## Arabidopsis thaliana At3g22845 (Transmembrane emp24 domain-containing protein p24beta3)

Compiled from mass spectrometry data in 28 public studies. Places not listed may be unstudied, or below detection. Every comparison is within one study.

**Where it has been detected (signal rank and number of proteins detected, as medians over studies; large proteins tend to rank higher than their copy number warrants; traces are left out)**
  seed — rank 550 of 4400 (2 studies, 490 to 600)
  dry seed — rank 640 of 2800 (1 study)
  mature pollen — rank 850 of 3700 (1 study)
  root — rank 1000 of 4800 (3 studies, 990 to 4100)
  embryo — rank 680 of 1900 (1 study)
  seedling — rank 1600 of 5000 (4 studies, 770 to 1900)
  shoot — rank 1700 of 4400 (3 studies, 1600 to 4300)
  leaf — rank 1600 of 3800 (2 studies, 1500 to 1800)
  cultured cells — rank 2000 of 4700 (2 studies, 1600 to 2400)
  whole plant — rank 2200 of 4600 (5 studies, 1300 to 5900)
  rosette — rank 2900 of 4600 (2 studies, 2100 to 3700)

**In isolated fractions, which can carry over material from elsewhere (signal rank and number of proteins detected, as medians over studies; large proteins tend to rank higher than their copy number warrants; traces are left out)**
  seed, monosomes — rank 190 of 6300 (1 study)
  seed, polysomes — rank 310 of 5300 (1 study)
  inflorescence, nuclei-enriched extract — rank 640 of 3200 (1 study)
  root, plasma membrane — rank 900 of 4800 (1 study)

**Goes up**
  seeds of Arabidopsis thaliana accession Cvi-0 vs seeds of Arabidopsis thaliana accession Col-0 | Cvi-0 vs Col-0, imbibed seeds, monosomal fraction | 3× (n=3)

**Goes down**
  seeds of Arabidopsis thaliana accession Col-0 | imbibed (48 h) vs after-ripened seeds, monosomal fraction | 5.9× (n=3)
  seeds of Arabidopsis thaliana accession Cvi-0 | imbibed (48 h) vs after-ripened seeds, monosomal fraction | 2.4× (n=3)
  whole seedlings of Arabidopsis thaliana Col-0 grown 3 days in the dark | 72 h white light vs 0 h (etiolated) | 1.5× (n=3)
  whole seedlings of Arabidopsis thaliana Col-0 grown 3 days in the dark | 96 h white light vs 0 h (etiolated) | 1.6× (n=3)
  Arabidopsis thaliana Col-0 plants | carbon starvation vs control with carbon | 2.1× (n=4)

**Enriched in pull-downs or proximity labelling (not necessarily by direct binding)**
  streptavidin pull-downs from 7-day-old Arabidopsis thaliana seedlings expressing TurboID-Venus-ROP6 vs streptavidin pull-downs from 7-day-old Arabidopsis thaliana seedlings expressing TurboID-YFP | TurboID-ROP6 pull-down vs TurboID-YFP alone, both mock-treated | quantified only in ROP6 mock (n=3)

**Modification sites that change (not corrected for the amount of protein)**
  K159 ubiquitination (K-ε-GG) (Q9LIL4): 10-day-old Arabidopsis thaliana seedlings | dexamethasone (10 µM, 6 h, VND7 induction) vs mock, in VND7-VP16-GR line | 1.9× higher (n=4)